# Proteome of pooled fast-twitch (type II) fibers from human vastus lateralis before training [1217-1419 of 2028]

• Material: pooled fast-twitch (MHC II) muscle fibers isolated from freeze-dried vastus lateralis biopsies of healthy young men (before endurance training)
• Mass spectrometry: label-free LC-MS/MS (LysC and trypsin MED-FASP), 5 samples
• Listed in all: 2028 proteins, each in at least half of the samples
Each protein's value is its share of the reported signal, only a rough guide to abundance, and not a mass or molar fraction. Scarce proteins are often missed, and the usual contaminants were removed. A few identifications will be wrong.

1217. Fibulin-5 (FBLN5) [Q9UBX5] — 13 ppm
1218. Probable aminopeptidase NPEPL1 (NPEPL1) [Q8NDH3] — 13 ppm
1219. Peroxynitrite isomerase THAP4 (THAP4) [Q8WY91] — 13 ppm
1220. Selenoprotein W (SELENOW) [P63302] — 13 ppm
1221. Phospholipase A-2-activating protein (PLAA) [Q9Y263] — 13 ppm
1222. Propionyl-CoA carboxylase alpha chain, mitochondrial (PCCA) [P05165] — 13 ppm
1223. Coenzyme Q-binding protein COQ10 homolog A, mitochondrial (COQ10A) [Q96MF6] — 13 ppm
1224. RNA-binding protein 3 (RBM3) [P98179] — 13 ppm
1225. Toll-interacting protein (TOLLIP) [Q9H0E2] — 13 ppm
1226. Thiol S-methyltransferase TMT1A (TMT1A) [Q9H8H3] — 12 ppm
1227. Regulator of microtubule dynamics protein 1 (RMDN1) [Q96DB5] — 12 ppm
1228. Thymidine phosphorylase (TYMP) [P19971] — 12 ppm
1229. Eukaryotic translation initiation factor 3 subunit C (EIF3C/EIF3CL) [Q99613] — 12 ppm
1230. Oxaloacetate tautomerase FAHD1, mitochondrial (FAHD1) [Q6P587] — 12 ppm
1231. Thioredoxin domain-containing protein 17 (TXNDC17) [Q9BRA2] — 12 ppm
1232. NADH dehydrogenase [ubiquinone] 1 alpha subcomplex subunit 12 (NDUFA12) [Q9UI09] — 12 ppm
1233. Small ribosomal subunit protein eS25 (RPS25) [P62851] — 12 ppm
1234. Collagen alpha-1(V) chain (COL5A1) [P20908] — 12 ppm
1235. Cathepsin G (CTSG) [P08311] — 12 ppm
1236. Large ribosomal subunit protein uL24 (RPL26/RPL26L1) [P61254] — 12 ppm
1237. SPRY domain-containing protein 4 (SPRYD4) [Q8WW59] — 12 ppm
1238. Transmembrane protein 126A (TMEM126A) [Q9H061] — 12 ppm
1239. Fumarylacetoacetase (FAH) [P16930] — 12 ppm
1240. Large ribosomal subunit protein uL6 (RPL9) [P32969] — 12 ppm
1241. Prefoldin subunit 3 (VBP1) [P61758] — 12 ppm
1242. Mitochondrial-processing peptidase subunit beta (PMPCB) [O75439] — 12 ppm
1243. Mitochondrial import inner membrane translocase subunit TIM50 (TIMM50) [Q3ZCQ8] — 12 ppm
1244. Dual specificity phosphatase 29 (DUSP29) [Q68J44] — 12 ppm
1245. Dolichyl-diphosphooligosaccharide--protein glycosyltransferase subunit STT3B (STT3B) [Q8TCJ2] — 12 ppm
1246. Protein S100-A14 (S100A14) [Q9HCY8] — 12 ppm
1247. Small ribosomal subunit protein uS7 (RPS5) [P46782] — 12 ppm
1248. Translocator protein (TSPO) [P30536] — 12 ppm
1249. Septin-2 (SEPTIN2) [Q15019] — 12 ppm
1250. Fatty acid CoA ligase Acsl3 (ACSL3) [O95573] — 12 ppm
1251. Growth hormone-inducible transmembrane protein (GHITM) [Q9H3K2] — 12 ppm
1252. Vacuolar protein sorting-associated protein 35 (VPS35) [Q96QK1] — 12 ppm
1253. Ubiquilin-2 (UBQLN2) [Q9UHD9] — 12 ppm
1254. Eukaryotic translation initiation factor 3 subunit G (EIF3G) [O75821] — 12 ppm
1255. COP9 signalosome complex subunit 5 (COPS5) [Q92905] — 12 ppm
1256. Pyroglutamyl-peptidase 1 (PGPEP1) [Q9NXJ5] — 12 ppm
1257. Matrin-3 (MATR3) [P43243] — 11 ppm
1258. E3 ubiquitin-protein ligase TRIP12 (TRIP12) [Q14669] — 11 ppm
1259. Complement factor H (CFH) [P08603] — 11 ppm
1260. Large ribosomal subunit protein uL22 (RPL17) [P18621] — 11 ppm
1261. Immunoglobulin heavy constant gamma 4 (IGHG4) [P01861] — 11 ppm
1262. Coatomer subunit delta (ARCN1) [P48444] — 11 ppm
1263. Mucin-5B (MUC5B) [Q9HC84] — 11 ppm
1264. Aldo-keto reductase family 1 member C3 (AKR1C3) [P42330] — 11 ppm
1265. Large ribosomal subunit protein eL30 (RPL30) [P62888] — 11 ppm
1266. Guanine nucleotide-binding protein subunit alpha-11 (GNA11) [P29992] — 11 ppm
1267. Plastin-3 (PLS3) [P13797] — 11 ppm
1268. Glycine cleavage system H protein, mitochondrial (GCSH) [P23434] — 11 ppm
1269. Unconventional myosin-Ic (MYO1C) [O00159] — 11 ppm
1270. Epimerase family protein SDR39U1 (SDR39U1) [Q9NRG7] — 11 ppm
1271. RNA transcription, translation and transport factor protein (RTRAF) [Q9Y224] — 11 ppm
1272. Fibulin-2 (FBLN2) [P98095] — 11 ppm
1273. Peptidyl-prolyl cis-trans isomerase NIMA-interacting 1 (PIN1) [Q13526] — 11 ppm
1274. Large ribosomal subunit protein uL1 (RPL10A) [P62906] — 11 ppm
1275. 5'-AMP-activated protein kinase subunit beta-2 (PRKAB2) [O43741] — 11 ppm
1276. Leucine-rich repeat-containing protein 39 (LRRC39) [Q96DD0] — 11 ppm
1277. Large ribosomal subunit protein uL14 (RPL23) [P62829] — 11 ppm
1278. Leucine--tRNA ligase, cytoplasmic (LARS1) [Q9P2J5] — 11 ppm
1279. Density-regulated protein (DENR) [O43583] — 11 ppm
1280. ELKS/Rab6-interacting/CAST family member 1 (ERC1) [Q8IUD2] — 11 ppm
1281. Glucosidase 2 subunit beta (PRKCSH) [P14314] — 11 ppm
1282. Alpha-adducin (ADD1) [P35611] — 11 ppm
1283. Rho GDP-dissociation inhibitor 2 (ARHGDIB) [P52566] — 11 ppm
1284. NAD-dependent protein deacetylase sirtuin-3, mitochondrial (SIRT3) [Q9NTG7] — 11 ppm
1285. Optineurin (OPTN) [Q96CV9] — 11 ppm
1286. Adapter molecule crk (CRK) [P46108] — 11 ppm
1287. ELAV-like protein 1 (ELAVL1) [Q15717] — 11 ppm
1288. Basal cell adhesion molecule (BCAM) [P50895] — 11 ppm
1289. Caldesmon (CALD1) [Q05682] — 11 ppm
1290. TIP41-like protein (TIPRL) [O75663] — 11 ppm
1291. Small ribosomal subunit protein eS8 (RPS8) [P62241] — 11 ppm
1292. Ubiquitin-protein ligase E3A (UBE3A) [Q05086] — 11 ppm
1293. Thioredoxin reductase 2, mitochondrial (TXNRD2) [Q9NNW7] — 11 ppm
1294. Protein ERGIC-53 (LMAN1) [P49257] — 11 ppm
1295. Ubiquitin carboxyl-terminal hydrolase 15 (USP15) [Q9Y4E8] — 11 ppm
1296. Cold shock domain-containing protein E1 (CSDE1) [O75534] — 11 ppm
1297. Eukaryotic translation initiation factor 2 subunit 2 (EIF2S2) [P20042] — 11 ppm
1298. 26S proteasome non-ATPase regulatory subunit 8 (PSMD8) [P48556] — 11 ppm
1299. Perilipin-5 (PLIN5) [Q00G26] — 10 ppm
1300. Alpha-endosulfine (ENSA) [O43768] — 10 ppm
1301. Ras-related protein Rab-6A (RAB6A) [P20340] — 10 ppm
1302. Mammaglobin-B (SCGB2A1) [O75556] — 10 ppm
1303. Outer mitochondrial transmembrane helix translocase (ATAD1) [Q8NBU5] — 10 ppm
1304. Transmembrane emp24 domain-containing protein 10 (TMED10) [P49755] — 10 ppm
1305. Protein pelota homolog (PELO) [Q9BRX2] — 10 ppm
1306. Acidic leucine-rich nuclear phosphoprotein 32 family member A (ANP32A) [P39687] — 10 ppm
1307. Reticulocalbin-2 (RCN2) [Q14257] — 10 ppm
1308. Fructosamine-3-kinase (FN3K) [Q9H479] — 10 ppm
1309. E3 ubiquitin-protein ligase HECTD1 (HECTD1) [Q9ULT8] — 10 ppm
1310. MICOS complex subunit MIC10 (MICOS10) [Q5TGZ0] — 10 ppm
1311. F-actin-capping protein subunit alpha-1 (CAPZA1) [P52907] — 10 ppm
1312. Transmembrane emp24 domain-containing protein 7 (TMED7/TICAM2) [Q9Y3B3] — 10 ppm
1313. Eukaryotic translation initiation factor 1A, X-chromosomal (EIF1AX/EIF1AY) [P47813] — 10 ppm
1314. Myosin light chain kinase, smooth muscle (MYLK) [Q15746] — 10 ppm
1315. Eukaryotic translation initiation factor 3 subunit D (EIF3D) [O15371] — 10 ppm
1316. NADH dehydrogenase [ubiquinone] 1 beta subcomplex subunit 1 (NDUFB1) [O75438] — 9.9 ppm
1317. Protein farnesyltransferase/geranylgeranyltransferase type-1 subunit alpha (FNTA) [P49354] — 9.9 ppm
1318. ATP-dependent RNA helicase A (DHX9) [Q08211] — 9.9 ppm
1319. Ankyrin repeat and SOCS box protein 2 (ASB2) [Q96Q27] — 9.9 ppm
1320. SUMO-conjugating enzyme UBC9 (UBE2I) [P63279] — 9.9 ppm
1321. Mitofusin-2 (MFN2) [O95140] — 9.9 ppm
1322. D-beta-hydroxybutyrate dehydrogenase, mitochondrial (BDH1) [Q02338] — 9.9 ppm
1323. Talin-2 (TLN2) [Q9Y4G6] — 9.9 ppm
1324. Cytosolic Fe-S cluster assembly factor NUBP2 (NUBP2) [Q9Y5Y2] — 9.9 ppm
1325. Malectin (MLEC) [Q14165] — 9.8 ppm
1326. Large ribosomal subunit protein eL22 (RPL22) [P35268] — 9.8 ppm
1327. N-acetyl-D-glucosamine kinase (NAGK) [Q9UJ70] — 9.8 ppm
1328. E3 ubiquitin-protein ligase ARIH1 (ARIH1) [Q9Y4X5] — 9.8 ppm
1329. Serpin B7 (SERPINB7) [O75635] — 9.7 ppm
1330. Chloride intracellular channel protein 5 (CLIC5) [Q9NZA1] — 9.7 ppm
1331. Glutaredoxin-3 (GLRX3) [O76003] — 9.7 ppm
1332. Nuclear migration protein nudC (NUDC) [Q9Y266] — 9.7 ppm
1333. Tumor susceptibility gene 101 protein (TSG101) [Q99816] — 9.7 ppm
1334. ATP synthase mitochondrial F1 complex assembly factor 2 (ATPAF2) [Q8N5M1] — 9.7 ppm
1335. Monocarboxylate transporter 1 (SLC16A1) [P53985] — 9.6 ppm
1336. Ribosomal protein L10 (RPL10) [F8W7C6] — 9.6 ppm
1337. PAT complex subunit CCDC47 (CCDC47) [Q96A33] — 9.6 ppm
1338. Dipeptidyl peptidase 1 (CTSC) [P53634] — 9.5 ppm
1339. Non-histone chromosomal protein HMG-17 (HMGN2/HMGN3) [P05204] — 9.5 ppm
1340. MRPL12 [B4DLN1] — 9.5 ppm
1341. Tenascin-X (TNXB) [P22105] — 9.5 ppm
1342. Protein PML (PML) [P29590] — 9.5 ppm
1343. Alpha-aminoadipic semialdehyde dehydrogenase (ALDH7A1) [P49419] — 9.5 ppm
1344. Bis(5'-nucleosyl)-tetraphosphatase [asymmetrical] (NUDT2) [P50583] — 9.5 ppm
1345. Lysosome-associated membrane glycoprotein 2 (LAMP2) [P13473] — 9.4 ppm
1346. RNA 3'-terminal phosphate cyclase (RTCA) [O00442] — 9.4 ppm
1347. Leucine carboxyl methyltransferase 1 (LCMT1) [Q9UIC8] — 9.3 ppm
1348. DnaJ homolog subfamily A member 3, mitochondrial (DNAJA3) [Q96EY1] — 9.3 ppm
1349. UDP-glucose:glycoprotein glucosyltransferase 1 (UGGT1) [Q9NYU2] — 9.2 ppm
1350. Importin subunit alpha-5 (KPNA1) [P52294] — 9.2 ppm
1351. Polymerase delta-interacting protein 2 (POLDIP2) [Q9Y2S7] — 9.2 ppm
1352. Saccharopine dehydrogenase-like oxidoreductase (SCCPDH) [Q8NBX0] — 9.2 ppm
1353. Mitogen-activated protein kinase 14 (MAPK14) [Q16539] — 9.2 ppm
1354. Mitochondrial import inner membrane translocase subunit Tim21 (TIMM21) [Q9BVV7] — 9.2 ppm
1355. Diablo IAP-binding mitochondrial protein (DIABLO) [Q9NR28] — 9.1 ppm
1356. Microtubule-associated protein RP/EB family member 1 (MAPRE1) [Q15691] — 9.1 ppm
1357. ADP/ATP translocase 3 (SLC25A6) [P12236] — 9.1 ppm
1358. Ras-related protein Rab-1A (RAB1A) [P62820] — 9.1 ppm
1359. Protein phosphatase 1 regulatory subunit 1A (PPP1R1A) [Q13522] — 9.1 ppm
1360. Large ribosomal subunit protein uL2 (RPL8) [P62917] — 9.1 ppm
1361. Cysteine desulfurase (NFS1) [Q9Y697] — 9 ppm
1362. Amine oxidase [flavin-containing] A (MAOA) [P21397] — 9 ppm
1363. TAR DNA-binding protein 43 (TARDBP) [Q13148] — 9 ppm
1364. Methylcrotonoyl-CoA carboxylase subunit alpha, mitochondrial (MCCC1) [Q96RQ3] — 9 ppm
1365. Salivary acidic proline-rich phosphoprotein 1/2 (PRH1) [P02810] — 8.9 ppm
1366. Nucleosome assembly protein 1-like 1 (NAP1L1) [P55209] — 8.9 ppm
1367. Nitric oxide synthase 1 (NOS1) [P29475] — 8.9 ppm
1368. Complement factor B (CFB) [P00751] — 8.9 ppm
1369. Actin-related protein 2/3 complex subunit 4 (ARPC4) [P59998] — 8.9 ppm
1370. Extracellular matrix protein 1 (ECM1) [Q16610] — 8.9 ppm
1371. Signal recognition particle 14 kDa protein (SRP14) [P37108] — 8.8 ppm
1372. Smoothelin (SMTN) [P53814] — 8.8 ppm
1373. Creatine kinase B-type (CKB) [P12277] — 8.8 ppm
1374. Poly(rC)-binding protein 2 (PCBP2) [Q15366] — 8.8 ppm
1375. Mitochondrial pyruvate carrier 1 (MPC1) [Q9Y5U8] — 8.8 ppm
1376. Kelch-like protein 31 (KLHL31) [Q9H511] — 8.7 ppm
1377. Large ribosomal subunit protein uL5 (RPL11) [P62913] — 8.7 ppm
1378. Polyadenylate-binding protein-interacting protein 1 (PAIP1) [Q9H074] — 8.7 ppm
1379. KH domain-containing, RNA-binding, signal transduction-associated protein 1 (KHDRBS1) [Q07666] — 8.7 ppm
1380. Protein S100-A16 (S100A16) [Q96FQ6] — 8.7 ppm
1381. BPI fold-containing family B member 1 (BPIFB1) [Q8TDL5] — 8.7 ppm
1382. Elongation factor Ts, mitochondrial (TSFM) [P43897] — 8.6 ppm
1383. Proteasomal ubiquitin receptor ADRM1 (ADRM1) [Q16186] — 8.6 ppm
1384. Ras-related protein Ral-A (RALA) [P11233] — 8.6 ppm
1385. Serine/threonine-protein phosphatase 5 (PPP5C) [P53041] — 8.6 ppm
1386. ER membrane protein complex subunit 1 (EMC1) [Q8N766] — 8.6 ppm
1387. Large ribosomal subunit protein uL4 (RPL4) [P36578] — 8.6 ppm
1388. ADP-ribosylation factor-like protein 8A (ARL8A/ARL8B) [Q96BM9] — 8.6 ppm
1389. Protein FAM136A (FAM136A) [Q96C01] — 8.6 ppm
1390. Hsp70-binding protein 1 (HSPBP1) [Q9NZL4] — 8.6 ppm
1391. Large ribosomal subunit protein mL38 (MRPL38) [Q96DV4] — 8.5 ppm
1392. Histidine--tRNA ligase, cytoplasmic (HARS1) [P12081] — 8.5 ppm
1393. Prefoldin subunit 5 (PFDN5) [Q99471] — 8.5 ppm
1394. 14-3-3 protein theta (YWHAQ) [P27348] — 8.5 ppm
1395. Coatomer subunit epsilon (COPE) [O14579] — 8.5 ppm
1396. Aspartoacylase (ASPA) [P45381] — 8.5 ppm
1397. Large ribosomal subunit protein mL45 (MRPL45) [Q9BRJ2] — 8.5 ppm
1398. Hydroxymethylglutaryl-CoA lyase, mitochondrial (HMGCL) [P35914] — 8.4 ppm
1399. Deoxyribonuclease TATDN1 (TATDN1) [Q6P1N9] — 8.4 ppm
1400. ERI1 exoribonuclease 3 (ERI3) [O43414] — 8.4 ppm
1401. Mammalian ependymin-related protein 1 (EPDR1) [Q9UM22] — 8.4 ppm
1402. Eukaryotic translation initiation factor 5B (EIF5B) [O60841] — 8.4 ppm
1403. Probable ATP-dependent RNA helicase DDX17 (DDX17) [Q92841] — 8.4 ppm
1404. NEDD8-activating enzyme E1 catalytic subunit (UBA3) [Q8TBC4] — 8.3 ppm
1405. Mitochondrial adenyl nucleotide antiporter SLC25A24 (SLC25A24) [Q6NUK1] — 8.3 ppm
1406. Large ribosomal subunit protein eL34 (RPL34) [P49207] — 8.3 ppm
1407. Isochorismatase domain-containing protein 1 (ISOC1) [Q96CN7] — 8.3 ppm
1408. Large ribosomal subunit protein uL1m (MRPL1) [Q9BYD6] — 8.3 ppm
1409. Peptidyl-prolyl cis-trans isomerase NIMA-interacting 4 (PIN4) [Q9Y237] — 8.3 ppm
1410. Mitochondrial import receptor subunit TOM22 homolog (TOMM22) [Q9NS69] — 8.2 ppm
1411. Ankyrin-3 (ANK3) [Q12955] — 8.2 ppm
1412. Eukaryotic translation initiation factor 3 subunit H (EIF3H) [O15372] — 8.2 ppm
1413. Ras-related protein Rab-1B (RAB1B) [Q9H0U4] — 8.2 ppm
1414. LIM and calponin homology domains-containing protein 1 (LIMCH1) [Q9UPQ0] — 8.2 ppm
1415. Dual specificity phosphatase 28 (DUSP28) [Q4G0W2] — 8.2 ppm
1416. Glutathione synthetase (GSS) [P48637] — 8.2 ppm
1417. NAD-dependent protein deacetylase sirtuin-2 (SIRT2) [Q8IXJ6] — 8.2 ppm
1418. Protein THEM6 (THEM6) [Q8WUY1] — 8.2 ppm
1419. m7GpppX diphosphatase (DCPS) [Q96C86] — 8.2 ppm